Rhodotorula toruloides RHTO_01349, Lactam utilization protein LamB

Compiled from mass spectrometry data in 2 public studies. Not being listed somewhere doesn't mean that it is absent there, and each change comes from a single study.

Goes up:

- xylose vs glucose as sole carbon source, in Rhodotorula toruloides CBS 14 cells grown in batch bioreactor cultures under nitrogen limitation: 2.7x (n=3)
- 120 h stationary phase vs 48 h exponential phase, in Rhodotorula toruloides cells grown on xylose in batch bioreactors: 4.3x (n=3)
- 168 h late stationary phase vs 48 h exponential phase, in Rhodotorula toruloides cells grown on xylose in batch bioreactors: 6.8x (n=3)